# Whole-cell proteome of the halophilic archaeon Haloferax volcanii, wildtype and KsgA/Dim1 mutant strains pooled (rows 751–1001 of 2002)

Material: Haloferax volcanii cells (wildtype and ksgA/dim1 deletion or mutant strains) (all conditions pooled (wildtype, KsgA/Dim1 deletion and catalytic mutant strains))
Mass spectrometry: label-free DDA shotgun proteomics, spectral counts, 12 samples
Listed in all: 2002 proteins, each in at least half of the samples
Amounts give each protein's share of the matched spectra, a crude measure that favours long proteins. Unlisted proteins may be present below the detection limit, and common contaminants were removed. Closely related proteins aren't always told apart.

| rank | gene or accession | protein name | abundance (ppm) | detected in |
| --- | --- | --- | --- | --- |
| 751 | HVO_1899 | DNA-directed RNA polymerase subunit E | 330 | 12/12 |
| 752 | HVO_A0458 | ParA domain protein | 330 | 12/12 |
| 753 | HVO_1667 | TrmB family transcription regulator | 330 | 12/12 |
| 754 | HVO_2158 | malic enzyme (NADP) | 320 | 12/12 |
| 755 | HVO_0326 | riboflavin kinase, CTP-dependent | 320 | 12/12 |
| 756 | HVO_0197 | PurE family protein | 320 | 12/12 |
| 757 | HVO_1492 | Uncharacterized protein | 320 | 12/12 |
| 758 | HVO_B0268 | monooxygenase (homolog to alkanesulfonate monooxygenase) | 320 | 12/12 |
| 759 | HVO_1240 | DUF7350 domain-containing protein | 320 | 12/12 |
| 760 | HVO_1683 | 4-alpha-glucanotransferase | 320 | 12/12 |
| 761 | HVO_C0051 | HTH domain protein | 320 | 12/12 |
| 762 | HVO_2970 | TrmB family transcription regulator | 320 | 12/12 |
| 763 | HVO_1723 | DNA repair helicase Rad25 | 320 | 12/12 |
| 764 | HVO_0966 | Ribose 1,5-bisphosphate isomerase | 320 | 12/12 |
| 765 | HVO_B0069 | aldehyde dehydrogenase | 320 | 12/12 |
| 766 | HVO_1710 | glycoside hydrolase family protein | 320 | 12/12 |
| 767 | HVO_2747 | putative tRNA-specific adenosine deaminase | 320 | 12/12 |
| 768 | HVO_1745 | Uncharacterized protein | 320 | 12/12 |
| 769 | HVO_A0476 | Halo transducer protein | 320 | 12/12 |
| 770 | HVO_0436 | pyridoxal 5'-phosphate synthase subunit PdxT | 320 | 12/12 |
| 771 | HVO_0309 | probable demethylmenaquinone methyltransferase | 320 | 12/12 |
| 772 | HVO_1888 | Putative ABC transporter anion-binding protein HVO_1888 | 320 | 12/12 |
| 773 | HVO_2715 | HAD superfamily hydrolase | 320 | 12/12 |
| 774 | HVO_0741 | DNA-directed DNA polymerase X | 310 | 12/12 |
| 775 | HVO_0008 | aspartate kinase | 310 | 12/12 |
| 776 | HVO_0894 | acyl-CoA synthetase | 310 | 11/12 |
| 777 | HVO_2997 | O-acetylhomoserine aminocarboxypropyltransferase (methionine synthase) | 310 | 12/12 |
| 778 | HVO_2194 | Sir2-type NAD-dependent protein deacetylase | 310 | 12/12 |
| 779 | HVO_0831 | YgfD family GTPase | 310 | 12/12 |
| 780 | HVO_0071 | Uncharacterized protein | 310 | 12/12 |
| 781 | HVO_1380 | methylmalonyl-CoA mutase subunit A | 310 | 12/12 |
| 782 | HVO_1895 | KEOPS complex subunit Kae1/Bud32 | 310 | 12/12 |
| 783 | HVO_0346 | DNA-directed RNA polymerase subunit H | 310 | 12/12 |
| 784 | HVO_2918 | thymidylate synthase | 310 | 12/12 |
| 785 | HVO_A0230 | peptide methionine sulfoxide reductase MsrA (S-form specific) | 310 | 12/12 |
| 786 | HVO_2341 | TetR family transcription regulator | 310 | 12/12 |
| 787 | HVO_A0150 | TrmB family transcription regulator | 310 | 12/12 |
| 788 | HVO_1604 | pyridoxal phosphate-dependent aminotransferase (probable aspartate aminotransferase) | 310 | 12/12 |
| 789 | HVO_1212 | KaiC-type circadian clock protein CirA | 310 | 12/12 |
| 790 | HVO_1949 | Uncharacterized protein | 300 | 12/12 |
| 791 | HVO_A0161 | TetR family transcription regulator | 300 | 12/12 |
| 792 | HVO_2639 | DUF1611 family protein | 300 | 12/12 |
| 793 | HVO_0322 | MinD/ParA domain protein | 300 | 12/12 |
| 794 | HVO_0450 | Hsp20-type molecular chaperone | 300 | 12/12 |
| 795 | HVO_B0143 | receiver/sensor box histidine kinase | 300 | 12/12 |
| 796 | HVO_B0266 | glutamate dehydrogenase (NAD) | 300 | 12/12 |
| 797 | HVO_A0635 | probable cysteine desulfurase | 300 | 12/12 |
| 798 | HVO_2402 | glycine cleavage system protein P alpha subunit | 300 | 12/12 |
| 799 | HVO_0835 | acetyl-CoA C-acetyltransferase | 300 | 9/12 |
| 800 | HVO_1058 | TrkA domain protein | 300 | 12/12 |
| 801 | aglP | Hexuronic acid methyltransferase AglP | 300 | 12/12 |
| 802 | HVO_0305 | electron transfer flavoprotein beta subunit | 300 | 12/12 |
| 803 | HVO_1816 | dihydroorotase | 300 | 12/12 |
| 804 | HVO_A0564 | glyoxalase domain protein | 300 | 12/12 |
| 805 | HVO_C0018 | DUF8115 domain-containing protein | 300 | 12/12 |
| 806 | HVO_2907 | Uncharacterized protein | 300 | 12/12 |
| 807 | HVO_1716 | 7-cyano-7-deazaguanine synthase | 300 | 12/12 |
| 808 | HVO_2702 | alpha/beta hydrolase fold protein | 300 | 12/12 |
| 809 | HVO_1568 | alpha/beta hydrolase fold protein | 300 | 12/12 |
| 810 | HVO_1581 | cytidine deaminase | 300 | 12/12 |
| 811 | HVO_0797 | probable non-canonical purine NTP phosphatase | 300 | 12/12 |
| 812 | HVO_A0553 | adenosylcobyrate synthase | 290 | 12/12 |
| 813 | HVO_1140 | acyl-CoA dehydrogenase | 290 | 12/12 |
| 814 | HVO_A0228 | 5'-nucleotidase SurE | 290 | 12/12 |
| 815 | HVO_2495 | DUF106 family protein | 290 | 12/12 |
| 816 | HVO_0650 | DUF3194 family protein | 290 | 12/12 |
| 817 | HVO_A0466 | Uncharacterized protein | 290 | 12/12 |
| 818 | HVO_0209 | glutaryl-CoA dehydrogenase | 290 | 10/12 |
| 819 | HVO_0034 | acyl-CoA thioester hydrolase | 290 | 12/12 |
| 820 | HVO_1965 | rRNA maturation endonuclease Nob1 | 290 | 12/12 |
| 821 | HVO_A0636 | YbaK domain protein | 290 | 12/12 |
| 822 | HVO_A0503 | amidohydrolase domain protein | 290 | 12/12 |
| 823 | HVO_1356 | sensor box histidine kinase | 290 | 12/12 |
| 824 | HVO_2449 | DUF1684 family protein | 290 | 12/12 |
| 825 | HVO_2707 | GFO family oxidoreductase | 290 | 12/12 |
| 826 | HVO_1120 | TIGR04031 family protein | 290 | 12/12 |
| 827 | HVO_1956 | dUTP diphosphatase | 290 | 12/12 |
| 828 | HVO_0122 | probable D-2-hydroxyacid dehydrogenase | 290 | 12/12 |
| 829 | HVO_2537 | Uncharacterized protein | 290 | 12/12 |
| 830 | HVO_B0087 | homolog to mandelate racemase / homolog to muconate lactonizing enzyme | 290 | 12/12 |
| 831 | HVO_1055 | TrkA domain protein | 290 | 12/12 |
| 832 | HVO_2156 | UspA domain protein | 280 | 12/12 |
| 833 | HVO_0674 | 4-phosphopantoate--beta-alanine ligase | 280 | 12/12 |
| 834 | HVO_2071 | Secreted glycoprotein | 280 | 12/12 |
| 835 | HVO_0627 | ABC-type transport system ATP-binding protein (probable substrate dipeptide/oligopeptide) | 280 | 11/12 |
| 836 | HVO_1041 | beta-lactamase domain protein | 280 | 12/12 |
| 837 | HVO_0422 | NP_1176A family transcription regulator | 280 | 12/12 |
| 838 | HVO_1324 | Uncharacterized protein | 280 | 12/12 |
| 839 | HVO_1389 | probable S-adenosylmethionine-dependent methyltransferase | 280 | 12/12 |
| 840 | HVO_0163 | ArsR family transcription regulator | 280 | 12/12 |
| 841 | HVO_2662 | glyoxalase domain protein | 280 | 12/12 |
| 842 | HVO_1613 | Dolichyl-phosphate hexose transferase HVO_1613 | 280 | 12/12 |
| 843 | HVO_0879 | DUF371 family protein | 280 | 12/12 |
| 844 | HVO_0822 | glycerol-1-phosphate dehydrogenase (NAD(P)) | 280 | 12/12 |
| 845 | HVO_0056 | Uncharacterized protein | 280 | 12/12 |
| 846 | HVO_0863 | SirR/DtxR family transcription regulator | 280 | 12/12 |
| 847 | HVO_2203 | Uncharacterized protein | 280 | 12/12 |
| 848 | HVO_1550 | acyl-CoA thioester hydrolase | 280 | 12/12 |
| 849 | HVO_0035 | stomatin family protein | 280 | 12/12 |
| 850 | HVO_2643 | NADPH:quinone reductase | 280 | 12/12 |
| 851 | HVO_0327 | 3,4-dihydroxy-2-butanone 4-phosphate synthase | 280 | 12/12 |
| 852 | HVO_A0388 | Lrp/AsnC family transcription regulator | 280 | 12/12 |
| 853 | HVO_2540 | Uncharacterized protein | 280 | 12/12 |
| 854 | HVO_2906 | tRNA (cytidine/uridine-2'-O-)-methyltransferase | 280 | 12/12 |
| 855 | HVO_2697 | DNA primase small subunit | 280 | 12/12 |
| 856 | HVO_A0637 | translation initiation factor aIF-1A | 280 | 12/12 |
| 857 | HVO_A0394 | HTH domain protein | 270 | 12/12 |
| 858 | HVO_1303 | Lrp/AsnC family transcription regulator | 270 | 12/12 |
| 859 | HVO_1861 | thiamine-monophosphate kinase | 270 | 12/12 |
| 860 | HVO_2858 | Lrp/AsnC family transcription regulator | 270 | 12/12 |
| 861 | HVO_0832 | alpha/beta hydrolase fold protein | 270 | 12/12 |
| 862 | HVO_0358 | homoserine dehydrogenase | 270 | 12/12 |
| 863 | HVO_2776 | DNA-directed RNA polymerase subunit N | 270 | 12/12 |
| 864 | HVO_0042 | acetylornithine deacetylase | 270 | 12/12 |
| 865 | HVO_1552 | ArsR family transcription regulator | 270 | 12/12 |
| 866 | HVO_1455 | aspartate carbamoyltransferase regulatory subunit | 270 | 12/12 |
| 867 | HVO_2665 | HpcH/HpaI aldolase family protein | 270 | 12/12 |
| 868 | HVO_C0069 | GFO family oxidoreductase | 270 | 12/12 |
| 869 | HVO_0253 | threonylcarbamoyl-AMP synthase YrdC | 270 | 12/12 |
| 870 | HVO_1819 | Uncharacterized protein | 270 | 12/12 |
| 871 | HVO_2717 | alanine--tRNA ligase | 270 | 11/12 |
| 872 | HVO_1758 | oxidoreductase (homolog to thioredoxin-disulfide reductase) | 270 | 12/12 |
| 873 | HVO_2852 | succinylglutamate desuccinylase/aspartoacylase family protein | 260 | 12/12 |
| 874 | HVO_2984 | probable repressor of tryptophan metabolism TrpY | 260 | 12/12 |
| 875 | HVO_1209 | HTH domain protein | 260 | 12/12 |
| 876 | HVO_1128 | sirohydrochlorin cobaltochelatase | 260 | 12/12 |
| 877 | agl14 | Probable low-salt glycan biosynthesis reductase Agl14 | 260 | 12/12 |
| 878 | HVO_A0002 | Uncharacterized protein | 260 | 12/12 |
| 879 | HVO_1472 | Cell surface protein | 260 | 12/12 |
| 880 | HVO_1076 | sugar nucleotidyltransferase | 260 | 12/12 |
| 881 | HVO_0191 | DNA mismatch repair protein MutS | 260 | 12/12 |
| 882 | HVO_1373 | acyl-CoA dehydrogenase | 260 | 12/12 |
| 883 | HVO_1822 | UspA domain protein | 260 | 12/12 |
| 884 | HVO_2403 | glycine cleavage system protein H | 260 | 12/12 |
| 885 | HVO_B0153B | receiver box response regulator | 260 | 12/12 |
| 886 | HVO_1894 | DUF5808 domain-containing protein | 260 | 12/12 |
| 887 | HVO_B0048 | cobalt-precorrin-7 C5-methyltransferase | 260 | 12/12 |
| 888 | HVO_1121 | Fe-coproporphyrin synthase AhbC | 260 | 10/12 |
| 889 | HVO_0307 | Uncharacterized protein | 260 | 12/12 |
| 890 | HVO_0402 | DUF124 family protein | 260 | 12/12 |
| 891 | HVO_0441 | beta-lactamase domain protein | 260 | 12/12 |
| 892 | HVO_0520 | archaeal histone | 260 | 12/12 |
| 893 | HVO_1823 | UspA domain protein | 250 | 12/12 |
| 894 | HVO_0891 | ABC-type transport system ATP-binding protein (probable substrate copper) | 250 | 12/12 |
| 895 | HVO_2718 | cro/C1 family transcription regulator | 250 | 12/12 |
| 896 | HVO_2677 | GNAT family acetyltransferase | 250 | 12/12 |
| 897 | HVO_1083 | glucose 1-dehydrogenase | 250 | 12/12 |
| 898 | HVO_1129 | Uncharacterized protein | 250 | 12/12 |
| 899 | HVO_2510 | GNAT family acetyltransferase | 250 | 12/12 |
| 900 | HVO_0572 | lipoate-protein ligase | 250 | 12/12 |
| 901 | HVO_2897 | Uncharacterized protein | 250 | 12/12 |
| 902 | HVO_2770 | DUF2342 family protein | 250 | 12/12 |
| 903 | HVO_0184 | CopG domain protein | 250 | 12/12 |
| 904 | HVO_B0095 | UspA domain protein | 250 | 12/12 |
| 905 | HVO_1493 | Uncharacterized protein | 250 | 12/12 |
| 906 | HVO_0435 | phosphoribosyl-ATP pyrophosphatase | 250 | 12/12 |
| 907 | HVO_B0156 | Uncharacterized protein | 250 | 12/12 |
| 908 | HVO_2234 | peptide methionine sulfoxide reductase MsrB (R-form specific) | 250 | 12/12 |
| 909 | HVO_1515 | CopG domain protein | 250 | 12/12 |
| 910 | HVO_0337 | glutaredoxin | 250 | 12/12 |
| 911 | HVO_1459 | ThuA family protein | 250 | 12/12 |
| 912 | HVO_2265 | Transcription factor CBF/NF-Y/archaeal histone domain-containing protein | 250 | 12/12 |
| 913 | gshA | Glutamate--cysteine ligase | 250 | 12/12 |
| 914 | HVO_1451 | glutamate dehydrogenase (NAD) | 250 | 8/12 |
| 915 | HVO_2081 | pectin lyase domain protein | 250 | 12/12 |
| 916 | HVO_C0012 | Ribbon-helix-helix protein CopG domain-containing protein | 250 | 12/12 |
| 917 | HVO_2347 | DUF7124 domain-containing protein | 250 | 12/12 |
| 918 | HVO_0758 | Zinc finger mu-protein HVO_0758 | 250 | 12/12 |
| 919 | HVO_1893 | non-canonical purine NTP pyrophosphatase | 250 | 12/12 |
| 920 | HVO_0334 | purine phosphoribosyltransferase (adenine phosphoribosyltransferase, xanthine-guanine phosphoribosyltransferase) | 250 | 12/12 |
| 921 | pfkB | 1-phosphofructokinase | 250 | 12/12 |
| 922 | HVO_0724 | ArsA family ATPase | 250 | 12/12 |
| 923 | HVO_B0144 | ABC-type transport system periplasmic substrate-binding protein | 250 | 12/12 |
| 924 | HVO_1127 | Uncharacterized protein | 250 | 12/12 |
| 925 | HVO_B0352 | cupin 2 barrel domain protein | 240 | 12/12 |
| 926 | HVO_3008 | UPF0148 family protein | 240 | 12/12 |
| 927 | HVO_2396 | glutaredoxin | 240 | 12/12 |
| 928 | HVO_0530 | ABC-type transport system periplasmic substrate-binding protein (probable substrate sugar) | 240 | 12/12 |
| 929 | HVO_1291 | fumarylacetoacetase family protein | 240 | 12/12 |
| 930 | HVO_1036 | cupin 2 barrel domain protein | 240 | 12/12 |
| 931 | HVO_0639 | AAA-type ATPase (MoxR subfamily) | 240 | 12/12 |
| 932 | HVO_1006 | ABC-type transport system ATP-binding protein | 240 | 12/12 |
| 933 | HVO_1914 | acetyl-CoA C-acyltransferase | 240 | 12/12 |
| 934 | HVO_1139 | squalene synthase | 240 | 12/12 |
| 935 | HVO_0019 | probable S-adenosylmethionine-dependent methyltransferase (homolog to 24-sterol C-methyltransferase) | 240 | 12/12 |
| 936 | HVO_1199 | acyl-CoA dehydrogenase | 240 | 10/12 |
| 937 | HVO_2356 | GNAT family acetyltransferase | 240 | 12/12 |
| 938 | HVO_1751 | P-type transport ATPase (probable substrate copper/metal cation) | 240 | 12/12 |
| 939 | HVO_0194 | Orc1-type DNA replication protein | 240 | 12/12 |
| 940 | HVO_0893 | methylmalonyl-CoA mutase subunit A | 240 | 12/12 |
| 941 | HVO_0102 | HtpX-like protease | 240 | 12/12 |
| 942 | HVO_2498 | DUF7975 domain-containing protein | 240 | 12/12 |
| 943 | HVO_0469 | AstE family protein | 240 | 12/12 |
| 944 | HVO_1985 | ABC-type transport system ATP-binding protein | 240 | 12/12 |
| 945 | HVO_2189 | phosphoribosylformylglycinamidine synthase subunit PurS | 240 | 12/12 |
| 946 | HVO_0929 | tRNA (guanine(37)-N(1))-methyltransferase | 240 | 12/12 |
| 947 | HVO_1322 | chorismate mutase | 240 | 12/12 |
| 948 | HVO_1820 | UspA domain protein | 240 | 12/12 |
| 949 | HVO_1657 | phosphoribosylamine--glycine ligase | 230 | 12/12 |
| 950 | trpB | Tryptophan synthase beta chain | 230 | 12/12 |
| 951 | HVO_2421 | cro/C1 family transcription regulator | 230 | 12/12 |
| 952 | HVO_2539 | DUF8159 domain-containing protein | 230 | 12/12 |
| 953 | HVO_1557 | phosphoribosylformylglycinamidine cyclo-ligase | 230 | 12/12 |
| 954 | HVO_0390 | PUA domain protein | 230 | 12/12 |
| 955 | HVO_2366 | UspA domain protein | 230 | 12/12 |
| 956 | azf | NAD-dependent glucose-6-phosphate dehydrogenase | 230 | 12/12 |
| 957 | HVO_2493 | tRNA/rRNA pseudouridine synthase Cbf5 | 230 | 12/12 |
| 958 | HVO_1735 | SWIM zinc finger domain protein | 230 | 12/12 |
| 959 | HVO_3003 | DUF7967 domain-containing protein | 230 | 12/12 |
| 960 | HVO_A0631 | DUF7964 domain-containing protein | 230 | 12/12 |
| 961 | HVO_1117 | HTH-10 family transcription regulator | 230 | 12/12 |
| 962 | HVO_1601 | ABC-type transport system ATP-binding protein (probable substrate nitrate/sulfonate/bicarbonate) | 230 | 12/12 |
| 963 | tatAo | Sec-independent protein translocase protein TatAo | 230 | 12/12 |
| 964 | HVO_1381 | probable methyltransferase | 230 | 12/12 |
| 965 | HVO_2762 | Isopentenyl phosphate kinase | 230 | 12/12 |
| 966 | HVO_2630 | CopG family transcriptional regulator | 230 | 12/12 |
| 967 | HVO_C0001 | Orc1-type DNA replication protein | 230 | 12/12 |
| 968 | HVO_2786 | thioredoxin | 230 | 12/12 |
| 969 | HVO_2382 | Uncharacterized protein | 230 | 12/12 |
| 970 | HVO_0892 | ABC-type transport system periplasmic substrate-binding protein (probable substrate copper) | 230 | 12/12 |
| 971 | HVO_1666 | phosphopantetheine adenylyltransferase | 230 | 12/12 |
| 972 | HVO_B0066 | Lrp/AsnC family transcription regulator | 230 | 12/12 |
| 973 | HVO_1868 | Uncharacterized protein | 230 | 12/12 |
| 974 | HVO_0710 | aminodeoxychorismate synthase component 1 | 230 | 12/12 |
| 975 | HVO_B0016 | SpoVT-AbrB domain-containing protein | 230 | 12/12 |
| 976 | HVO_2508 | carbamoyl-phosphate synthase (glutamine-hydrolyzing) small subunit | 230 | 12/12 |
| 977 | HVO_2213 | Uncharacterized protein | 230 | 12/12 |
| 978 | HVO_1880 | Uncharacterized protein | 230 | 12/12 |
| 979 | HVO_B0305 | DUF3830 domain protein | 220 | 12/12 |
| 980 | HVO_B0184 | ABC-type transport system periplasmic substrate-binding protein (probable substrate dipeptide/oligopeptide) | 220 | 11/12 |
| 981 | HVO_A0266 | IclR family transcription regulator | 220 | 11/12 |
| 982 | HVO_0815 | arNOG05395 family transcription regulator | 220 | 12/12 |
| 983 | HVO_1346 | GTP-binding protein HflX | 220 | 12/12 |
| 984 | HVO_0478 | glyceraldehyde-3-phosphate dehydrogenase (NAD(P)) (phosphorylating) | 220 | 11/12 |
| 985 | HVO_2269 | type I site-specific deoxyribonuclease subunit RmeR | 220 | 12/12 |
| 986 | HVO_0429 | archaemetzincin | 220 | 12/12 |
| 987 | HVO_A0118 | PadR family transcription regulator | 220 | 12/12 |
| 988 | HVO_0659 | peptidyl-tRNA hydrolase | 220 | 12/12 |
| 989 | HVO_1075 | HTH domain protein | 220 | 12/12 |
| 990 | HVO_2016 | Cell division protein A N-terminal domain-containing protein | 220 | 12/12 |
| 991 | HVO_0444 | uracil-DNA glycosylase | 220 | 12/12 |
| 992 | HVO_1673 | Lipoprotein | 220 | 12/12 |
| 993 | HVO_1163 | homolog to peroxiredoxin | 220 | 12/12 |
| 994 | HVO_A0488 | cob(I)alamin adenosyltransferase | 220 | 12/12 |
| 995 | HVO_2912 | ThiJ/PfpI domain protein | 220 | 12/12 |
| 996 | HVO_0127 | UPF0201 family protein | 220 | 12/12 |
| 997 | HVO_1245 | probable disulfide bond formation protein | 220 | 12/12 |
| 998 | HVO_B0301 | 2-oxo-4-hydroxy-4-carboxy-5-ureidoimidazoline decarboxylase | 220 | 12/12 |
| 999 | HVO_1623 | ATP phosphoribosyltransferase | 220 | 12/12 |
| 1000 | HVO_0862 | Ferritin domain protein | 210 | 12/12 |
| 1001 | HVO_0586 | HAD superfamily hydrolase | 210 | 12/12 |